== 6-Methyladenosine ==

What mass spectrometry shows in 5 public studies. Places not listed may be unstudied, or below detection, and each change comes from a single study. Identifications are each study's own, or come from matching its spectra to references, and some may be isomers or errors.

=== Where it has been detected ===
blood plasma (Homo sapiens); 1 study
blood plasma (Mus musculus); 1 study
heart (Mus musculus); 1 study
small intestine contents (Mus musculus); 1 study
small intestine contents (Mus musculus with Eggerthella lenta); 1 study
tadpole (Xenopus tropicalis); 1 study